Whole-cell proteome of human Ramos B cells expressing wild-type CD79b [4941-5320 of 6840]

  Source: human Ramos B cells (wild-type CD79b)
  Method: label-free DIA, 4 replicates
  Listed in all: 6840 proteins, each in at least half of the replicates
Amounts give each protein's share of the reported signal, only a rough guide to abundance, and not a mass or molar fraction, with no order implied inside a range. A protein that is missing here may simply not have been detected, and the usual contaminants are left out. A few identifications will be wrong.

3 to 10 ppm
  Protein AATF (AATF)
  4-aminobutyrate aminotransferase, mitochondrial (ABAT)
  Lysophosphatidylserine lipase ABHD12 (ABHD12)
  Activator of basal transcription 1 (ABT1)
  Acyl-CoA dehydrogenase family member 10 (ACAD10)
  Short/branched chain specific acyl-CoA dehydrogenase, mitochondrial (ACADSB)
  Peroxisomal acyl-coenzyme A oxidase 3 (ACOX3)
  Prostatic acid phosphatase (ACP3)
  Acylphosphatase-2 (ACYP2)
  Probable inactive tRNA-specific adenosine deaminase-like protein 3 (ADAT3)
  Adiponectin receptor protein 2 (ADIPOR2)
  Arf-GAP with GTPase, ANK repeat and PH domain-containing protein 2 (AGAP2)
  A-kinase anchor protein 10, mitochondrial (AKAP10)
  A-kinase anchor protein 11 (AKAP11)
  A-kinase anchor protein 8 (AKAP8)
  Alpha-ketoglutarate-dependent dioxygenase alkB homolog 4 (ALKBH4)
  tRNA (carboxymethyluridine(34)-5-O)-methyltransferase ALKBH8 (ALKBH8)
  N-acetylglucosamine-6-phosphate deacetylase (AMDHD2)
  Anillin (ANLN)
  AP-1 complex-associated regulatory protein (AP1AR)
  AP-1 complex subunit gamma-like 2 (AP1G2)
  AP-4 complex subunit beta-1 (AP4B1)
  AP-4 complex subunit mu-1 (AP4M1)
  AP-5 complex subunit sigma-1 (AP5S1)
  AP-5 complex subunit zeta-1 (AP5Z1)
  DNA dC->dU-editing enzyme APOBEC-3C (APOBEC3C)
  MICOS complex subunit MIC26 (APOO)
  Amyloid protein-binding protein 2 (APPBP2)
  ADP-ribosylation factor 4 (ARF4)
  Rho GTPase-activating protein 17 (ARHGAP17)
  ADP-ribosylation factor-like protein 15 (ARL15)
  Aspartyl/asparaginyl beta-hydroxylase (ASPH)
  Cyclic AMP-dependent transcription factor ATF-1 (ATF1)
  Autophagy-related protein 13 (ATG13)
  Phospholipid-transporting ATPase IG (ATP11C)
  Potassium-transporting ATPase alpha chain 1 (ATP4A)
  Probable phospholipid-transporting ATPase IIB (ATP9B)
  Autism susceptibility gene 2 protein (AUTS2)
  Beta-1,4-galactosyltransferase 3 (B4GALT3)
  BPTF-associated chromatin complex component 1 (BACC1)
  Bcl2-associated agonist of cell death (BAD)
  Breast carcinoma amplified sequence 4 (BCAS4)
  Bcl-2-like protein 11 (BCL2L11)
  Biogenesis of lysosome-related organelles complex 1 subunit 1 (BLOC1S1)
  Biogenesis of lysosome-related organelles complex 1 subunit 2 (BLOC1S2)
  BLOC-1-related complex subunit 5 (BORCS5)
  Bromodomain-containing protein 4 (BRD4)
  Transcription factor IIIB 90 kDa subunit (BRF1)
  Breast cancer metastasis-suppressor 1 (BRMS1)
  Uncharacterized protein C15orf39 (C15orf39)
  UPF0547 protein C16orf87 (C16orf87)
  C2 domain-containing protein 5 (C2CD5)
  UPF0561 protein C2orf68 (C2orf68)
  Uncharacterized protein C3orf38 (C3orf38)
  UPF0669 protein C6orf120 (C6orf120)
  UPF0415 protein C7orf25 (C7orf25)
  Cell adhesion molecule 1 (CADM1)
  Protein CBFA2T2 (CBFA2T2)
  Coiled-coil domain-containing protein 127 (CCDC127)
  Coiled-coil domain-containing protein 90B, mitochondrial (CCDC90B)
  G2/mitotic-specific cyclin-B2 (CCNB2)
  Leukocyte surface antigen CD47 (CD47)
  M-phase inducer phosphatase 2 (CDC25B)
  Cyclin-dependent kinase 8 (CDK8)
  Centromere protein K (CENPK)
  Centromere protein M (CENPM)
  Centrosomal protein of 44 kDa (CEP44)
  Centrosomal protein of 85 kDa-like (CEP85L)
  Centrin-3 (CETN3)
  Chromatin assembly factor 1 subunit B (CHAF1B)
  Chromodomain-helicase-DNA-binding protein 1 (CHD1)
  Chromodomain-helicase-DNA-binding protein 2 (CHD2)
  Rab proteins geranylgeranyltransferase component A 2 (CHML)
  Charged multivesicular body protein 3 (CHMP3)
  Protein farnesyltransferase subunit beta (CHURC1-FNTB)
  Calcium and integrin-binding protein 1 (CIB1)
  Capicua transcriptional repressor (CIC)
  Cytoskeleton-associated protein 2 (CKAP2)
  H(+)/Cl(-) exchange transporter 3 (CLCN3)
  Bis(monoacylglycero)phosphate synthase CLN5 (CLN5)
  C-Maf-inducing protein (CMIP)
  COMM domain-containing protein 7 (COMMD7)
  NADPH-dependent 3-demethoxyubiquinone 3-hydroxylase, mitochondrial (COQ7)
  Atypical kinase COQ8B, mitochondrial (COQ8B)
  Cytochrome c oxidase assembly protein COX18, mitochondrial (COX18)
  Serine/threonine-protein phosphatase CPPED1 (CPPED1)
  EF-hand calcium-binding domain-containing protein 4B (CRACR2A)
  Pre-mRNA-splicing factor CWC25 homolog (CWC25)
  CYFIP-related Rac1 interactor A (CYRIA)
  Cytohesin-interacting protein (CYTIP)
  DDB1- and CUL4-associated factor 1 (DCAF1)
  Triacylglycerol hydrolase DDHD2 (DDHD2)
  Differentially expressed in FDCP 8 homolog (DEF8)
  DENN domain-containing protein 1C (DENND1C)
  DENN domain-containing protein 2D (DENND2D)
  Microprocessor complex subunit DGCR8 (DGCR8)
  Diacylglycerol kinase epsilon (DGKE)
  Dehydrogenase/reductase SDR family member 7B (DHRS7B)
  Divergent protein kinase domain 2A (DIPK2A)
  DIS3-like exonuclease 1 (DIS3L)
  Disks large-associated protein 4 (DLGAP4)
  Distal membrane-arm assembly complex protein 2 (DMAC2)
  Dedicator of cytokinesis protein 6 (DOCK6)
  UDP-N-acetylglucosamine--dolichyl-phosphate N-acetylglucosaminephosphotransferase (DPAGT1)
  Diphthine--ammonia ligase (DPH6)
  Protein C-mannosyl-transferase DPY19L3 (DPY19L3)
  Denticleless protein homolog (DTL)
  RNA/RNP complex-1-interacting phosphatase (DUSP11)
  Dual specificity protein phosphatase 3 (DUSP3)
  Transcription factor COE1 (EBF1)
  Endonuclease/exonuclease/phosphatase family domain-containing protein 1 (EEPD1)
  EH domain-binding protein 1 (EHBP1)
  Histone-lysine N-methyltransferase EHMT1 (EHMT1)
  Eukaryotic translation initiation factor 4E-binding protein 1 (EIF4EBP1)
  ELAV-like protein (ELAVL4)
  Endonuclease G, mitochondrial (ENDOG)
  Beta-enolase (ENO3)
  Ectonucleoside triphosphate diphosphohydrolase 7 (ENTPD7)
  Protein EVI2B (EVI2B)
  Exosome complex component RRP46 (EXOSC5)
  Exostosin-like 2 (EXTL2)
  Fatty acid-binding protein, brain (FABP7)
  Fumarylacetoacetase (FAH)
  Protein FAM117B (FAM117B)
  Protein FAM234A (FAM234A)
  Fibrosin (FBRS)
  F-box/LRR-repeat protein 18 (FBXL18)
  Tyrosine-protein kinase Fer (FER)
  FYVE, RhoGEF and PH domain-containing protein 2 (FGD2)
  FGFR1 oncogene partner 2 (FGFR1OP2)
  FHF complex subunit HOOK interacting protein 2A (FHIP2A)
  FIGNL1-interacting regulator of recombination and mitosis (FIRRM)
  Fibronectin type-III domain-containing protein 3A (FNDC3A)
  Tissue alpha-L-fucosidase (FUCA1)
  Ganglioside-induced differentiation-associated protein 2 (GDAP2)
  Glucocorticoid-induced transcript 1 protein (GLCCI1)
  Guanine nucleotide-binding protein subunit alpha-12 (GNA12)
  N-acetylglucosamine-1-phosphotransferase subunits alpha/beta (GNPTAB)
  Glycerol-3-phosphate acyltransferase 4 (GPAT4)
  G patch domain-containing protein 2 (GPATCH2)
  General transcription factor 3C polypeptide 6 (GTF3C6)
  HAUS augmin-like complex subunit 2 (HAUS2)
  HEAT repeat-containing protein 1 (HEATR1)
  Probable E3 ubiquitin-protein ligase HERC3 (HERC3)
  Beta-hexosaminidase subunit alpha (HEXA)
  Hexosaminidase D (HEXD)
  Biotin--protein ligase (HLCS)
  Protein Hook homolog 2 (HOOK2)
  Homeobox protein Hox-C4 (HOXC4)
  Hippocalcin-like protein 1 (HPCAL1)
  Checkpoint protein HUS1 (HUS1)
  Hyccin (HYCC1)
  Interferon-induced protein 44 (IFI44)
  Inhibitor of nuclear factor kappa-B kinase-interacting protein (IKBIP)
  INO80 complex subunit B (INO80B)
  Inositol polyphosphate-4-phosphatase type I A (INPP4A)
  Integrator complex subunit 12 (INTS12)
  Integrator complex subunit 14 (INTS14)
  Inositol 1,4,5-trisphosphate receptor-interacting protein (ITPRIP)
  Junctional sarcoplasmic reticulum protein 1 (JSRP1)
  Histone acetyltransferase KAT5 (KAT5)
  BTB/POZ domain-containing adapter for CUL3-mediated RhoA degradation protein 3 (KCTD10)
  BTB/POZ domain-containing protein KCTD20 (KCTD20)
  Kinesin-like protein KIF18A (KIF18A)
  Purine nucleoside phosphorylase LACC1 (LACC1)
  Ragulator complex protein LAMTOR2 (LAMTOR2)
  La ribonucleoprotein 1B (LARP1B)
  Lymphoid enhancer-binding factor 1 (LEF1)
  Leukocyte receptor cluster member 8 (LENG8)
  Lipoyl synthase, mitochondrial (LIAS)
  DNA ligase 4 (LIG4)
  Protein phosphatase 1 regulatory subunit 14 (LIMK2)
  Lysosomal acid lipase/cholesteryl ester hydrolase (LIPA)
  VIP36-like protein (LMAN2L)
  G-protein coupled receptor-associated protein LMBRD2 (LMBRD2)
  Acyl-CoA:lysophosphatidylglycerol acyltransferase 1 (LPGAT1)
  U6 snRNA-associated Sm-like protein LSm3 (LSM3)
  Leucine zipper protein 1 (LUZP1)
  Mitogen-activated protein kinase 12 (MAPK12)
  Mitogen-activated protein kinase 13 (MAPK13)
  Mitogen-activated protein kinase 9 (MAPK9)
  MAP kinase-activated protein kinase 3 (MAPKAPK3)
  Meiosis regulator and mRNA stability factor 1 (MARF1)
  Serine/threonine-protein kinase greatwall (MASTL)
  MAU2 chromatid cohesion factor homolog (MAU2)
  Chromatin modification-related protein MEAF6 (MEAF6)
  MTOR-associated protein MEAK7 (MEAK7)
  Mediator of RNA polymerase II transcription subunit 13 (MED13)
  Mediator of RNA polymerase II transcription subunit 25 (MED25)
  Myocyte enhancer factor 2C (MEF2C)
  Menin (MEN1)
  tRNA N(3)-methylcytidine methyltransferase (METTL8)
  Malignant fibrous histiocytoma-amplified sequence 1 (MFHAS1)
  Microsomal glutathione S-transferase 2 (MGST2)
  E3 ubiquitin-protein ligase MIB1 (MIB1)
  Calcium uptake protein 2, mitochondrial (MICU2)
  Allergin-1 (MILR1)
  Protein AF1q (MLLT11)
  Protein AF-9 (MLLT3)
  Malonyl-CoA decarboxylase, mitochondrial (MLYCD)
  Methylmalonic aciduria type A protein, mitochondrial (MMAA)
  MOB kinase activator 2 (MOB2)
  U3 small nucleolar ribonucleoprotein protein MPP10 (MPHOSPH10)
  Mitochondrial inner membrane protein Mpv17 (MPV17)
  MRG/MORF4L-binding protein (MRGBP)
  rRNA methyltransferase 2, mitochondrial (MRM2)
  MRN complex-interacting protein (MRNIP)
  Large ribosomal subunit protein bL21m (MRPL21)
  Large ribosomal subunit protein bL35m (MRPL35)
  Large ribosomal subunit protein mL52 (MRPL52)
  5-taurinomethyluridine-[tRNA] synthase subunit MTO1, mitochondrial (MTO1)
  Peptide chain release factor 1, mitochondrial (MTRF1)
  Adenine DNA glycosylase (MUTYH)
  Unconventional myosin-XIX (MYO19)
  NEDD4-binding protein 3 (N4BP3)
  N-alpha-acetyltransferase 38, NatC auxiliary subunit (NAA38)
  Next to BRCA1 gene 1 protein (NBR1)
  Nuclear cap-binding protein subunit 3 (NCBP3)
  Neutrophil cytosol factor 2 (NCF2)
  Nuclear receptor coactivator 2 (NCOA2)
  Nicastrin (NCSTN)
  Nucleolus and neural progenitor protein (NEPRO)
  Nuclear transcription factor Y subunit gamma (NFYC)
  Neugrin (NGRN)
  Protein Niban 3 (NIBAN3)
  NACHT, LRR and PYD domains-containing protein 11 (NLRP11)
  Nicotinamide/nicotinic acid mononucleotide adenylyltransferase 1 (NMNAT1)
  Protein NPAT (NPAT)
  NPC intracellular cholesterol transporter 1 (NPC1)
  Nuclear receptor 2C2-associated protein (NR2C2AP)
  Nucleotide triphosphate diphosphatase NUDT15 (NUDT15)
  Centriole and centriolar satellite protein OFD1 (OFD1)
  2-oxoglutarate and iron-dependent oxygenase domain-containing protein 3 (OGFOD3)
  Optic atrophy 3 protein (OPA3)
  Transmembrane prolyl 4-hydroxylase (P4HTM)
  Phosphofurin acidic cluster sorting protein 1 (PACS1)
  Polyadenylate-binding protein-interacting protein 2 (PAIP2)
  PAN2-PAN3 deadenylation complex catalytic subunit PAN2 (PAN2)
  PAN2-PAN3 deadenylation complex subunit PAN3 (PAN3)
  Partitioning defective 3 homolog (PARD3)
  PAX-interacting protein 1 (PAXIP1)
  Pre-B-cell leukemia transcription factor 2 (PBX2)
  3',5'-cyclic-AMP phosphodiesterase 4B (PDE4B)
  All trans-polyprenyl-diphosphate synthase PDSS1 (PDSS1)
  Platelet endothelial cell adhesion molecule (PECAM1)
  E3 ubiquitin-protein ligase pellino homolog 1 (PELI1)
  Xaa-Pro dipeptidase (PEPD)
  Histone lysine demethylase PHF8 (PHF8)
  PH domain leucine-rich repeat-containing protein phosphatase 2 (PHLPP2)
  E3 SUMO-protein ligase PIAS1 (PIAS1)
  Piezo-type mechanosensitive ion channel component 1 (PIEZO1)
  Phosphatidylinositol 4-phosphate 3-kinase C2 domain-containing subunit alpha (PIK3C2A)
  Phosphatidylinositol 4,5-bisphosphate 3-kinase catalytic subunit gamma isoform (PIK3CG)
  Phosphatidylinositol 3-kinase regulatory subunit beta (PIK3R2)
  Serine/threonine-protein kinase pim-2 (PIM2)
  Homeobox protein PKNOX1 (PKNOX1)
  Plexin-A1 (PLXNA1)
  Phosphomannomutase 1 (PMM1)
  DNA polymerase subunit gamma-2 (POLG2)
  DNA-directed DNA/RNA polymerase mu (POLM)
  DNA-directed RNA polymerases I and III subunit RPAC2 (POLR1D)
  DNA-directed RNA polymerase II subunit RPB7 (POLR2G)
  Phosphopantothenoylcysteine decarboxylase (PPCDC)
  Periphilin 1 (PPHLN1)
  5'-AMP-activated protein kinase subunit beta-1 (PRKAB1)
  Prostamide/prostaglandin F synthase (PRXL2B)
  Pentatricopeptide repeat-containing protein 2, mitochondrial (PTCD2)
  Prostaglandin reductase 2 (PTGR2)
  Tyrosine-protein phosphatase non-receptor type 12 (PTPN12)
  Pyridine nucleotide-disulfide oxidoreductase domain-containing protein 1 (PYROXD1)
  Ras-related protein Rab-28 (RAB28)
  Ras-related protein Rab-3D (RAB3D)
  Ras-related protein Rab-5A (RAB5A)
  RAB GTPase activating protein 1 like (RABGAP1L)
  RAD51-associated protein 1 (RAD51AP1)
  Ras-associated and pleckstrin homology domains-containing protein 1 (RAPH1)
  Ras GTPase-activating protein 1 (RASA1)
  Ras association domain-containing protein 3 (RASSF3)
  Ras association domain-containing protein 7 (RASSF7)
  RNA-binding protein 7 (RBM7)
  REST corepressor 3 (RCOR3)
  ATP-dependent DNA helicase Q4 (RECQL4)
  Receptor expression-enhancing protein 6 (REEP6)
  Reticulophagy regulator 2 (RETREG2)
  DNA-binding protein RFXANK (RFXANK)
  RAB6A-GEF complex partner protein 2 (RGP1)
  Regulator of G-protein signaling 13 (RGS13)
  Rho-related GTP-binding protein RhoC (RHOC)
  E3 ubiquitin-protein ligase RNF123 (RNF123)
  E3 ubiquitin-protein ligase RING2 (RNF2)
  E3 ubiquitin-protein ligase RNF25 (RNF25)
  E3 ubiquitin-protein ligase NRDP1 (RNF41)
  E3 ubiquitin-protein ligase RNF5 (RNF5)
  Retinitis pigmentosa 9 protein (RP9)
  Ribosomal protein S6 kinase alpha-6 (RPS6KA6)
  Rotatin (RTTN)
  Protein associated with UVRAG as autophagy enhancer (RUBCNL)
  Runt-related transcription factor 1 (RUNX1)
  SAM domain-containing protein SAMSN-1 (SAMSN1)
  NAD(+) hydrolase SARM1 (SARM1)
  Syntenin-1 (SDCBP)
  Splicing regulator SDE2 (SDE2)
  O-phosphoseryl-tRNA(Sec) selenium transferase (SEPSECS)
  Secretion-regulating guanine nucleotide exchange factor (SERGEF)
  Sphingosine-1-phosphate lyase 1 (SGPL1)
  Shiftless antiviral inhibitor of ribosomal frameshifting protein (SHFL)
  Solute carrier family 12 member 4 (SLC12A4)
  Sialin (SLC17A5)
  Neutral amino acid transporter A (SLC1A4)
  Solute carrier family 2, facilitated glucose transporter member 6 (SLC2A6)
  Zinc transporter 7 (SLC30A7)
  Synaptosomal-associated protein 47 (SNAP47)
  Sorting nexin-19 (SNX19)
  Cytospin-A (SPECC1L)
  Maspardin (SPG21)
  Mitochondrial inner membrane m-AAA protease component paraplegin (SPG7)
  Leukosialin (SPN)
  Sterol regulatory element-binding protein 2 (SREBF2)
  Signal recognition particle 19 kDa protein (SRP19)
  Protein phosphatase Slingshot homolog 2 (SSH2)
  Alpha-N-acetyl-neuraminyl-2,3-beta-galactosyl-1,3-N-acetyl-galactosaminide alpha-2,6-sialyltransferase (ST6GALNAC4)
  STING ER exit protein (STEEP1)
  Serine/threonine-protein kinase 17B (STK17B)
  SUN domain-containing protein 1 (SUN1)
  TAF5-like RNA polymerase II p300/CBP-associated factor-associated factor 65 kDa subunit 5L (TAF5L)
  Transport and Golgi organization protein 2 homolog (TANGO2)
  Threonine--tRNA ligase 2, cytoplasmic (TARS3)
  TBC1 domain family member 10A (TBC1D10A)
  Transducin beta-like protein 3 (TBL3)
  T-complex protein 11-like protein 1 (TCP11L1)
  Poly(A) RNA polymerase GLD2 (TENT2)
  Testis-expressed protein 2 (TEX2)
  THAP domain-containing protein 11 (THAP11)
  Peroxynitrite isomerase THAP4 (THAP4)
  U6 snRNA (guanine-N(2))-methyltransferase THUMPD2 (THUMPD2)
  Cytotoxic granule associated RNA binding protein TIA1 (TIA1)
  TIR domain-containing adapter molecule 1 (TICAM1)
  Transmembrane protein 120A (TMEM120A)
  Transmembrane protein 120B (TMEM120B)
  Transmembrane protein 131-like (TMEM131L)
  Transmembrane protein 161B (TMEM161B)
  Transmembrane protein 256 (TMEM256)
  Trinucleotide repeat-containing gene 6A protein (TNRC6A)
  Mitochondrial import receptor subunit TOM40B (TOMM40L)
  Apoptosis-stimulating of p53 protein 2 (TP53BP2)
  Tumor necrosis factor receptor type 1-associated DEATH domain protein (TRADD)
  E3 ubiquitin-protein ligase TRIM56 (TRIM56)
  Tetratricopeptide repeat protein 39C (TTC39C)
  Tetratricopeptide repeat protein 7A (TTC7A)
  tRNA wybutosine-synthesizing protein 5 (TYW5)
  NEDD8-conjugating enzyme UBE2F (UBE2F)
  UBX domain-containing protein 2B (UBXN2B)
  Uridine-cytidine kinase 1 (UCK1)
  Upstream stimulatory factor 2 (USF2)
  Ubiquitin carboxyl-terminal hydrolase 32 (USP32)
  Ubiquitin carboxyl-terminal hydrolase 4 (USP4)
  rRNA-processing protein UTP23 homolog (UTP23)
  U3 small nucleolar RNA-associated protein 25 homolog (UTP25)
  Something about silencing protein 10 (UTP3)
  Vesicle-associated membrane protein 3 (VAMP3)
  Vesicle-associated membrane protein 7 (VAMP7)
  Intermembrane lipid transfer protein VPS13D (VPS13D)
  Vacuolar protein sorting-associated protein 28 homolog (VPS28)
  Putative WAS protein family homolog 3 (WASH3P/WASH2P)
  WD repeat-containing protein 36 (WDR36)
  WD repeat-containing protein 37 (WDR37)
  WD repeat-containing protein 44 (WDR44)
  Wolframin (WFS1)
  WD repeat domain phosphoinositide-interacting protein 2 (WIPI2)
  Solute carrier family 53 member 1 (XPR1)
  Protein YIPF1 (YIPF1)
  Zinc finger and BTB domain-containing protein 10 (ZBTB10)
  Zinc finger and BTB domain-containing protein 24 (ZBTB24)
  Zinc finger and BTB domain-containing protein 7A (ZBTB7A)
  Protein archease (ZBTB8OS)
  AN1-type zinc finger protein 1 (ZFAND1)
  Zinc finger protein 316 (ZNF316)
  Zinc finger protein 689 (ZNF689)
  Zinc finger protein 691 (ZNF691)
  Zinc finger HIT domain-containing protein 2 (ZNHIT2)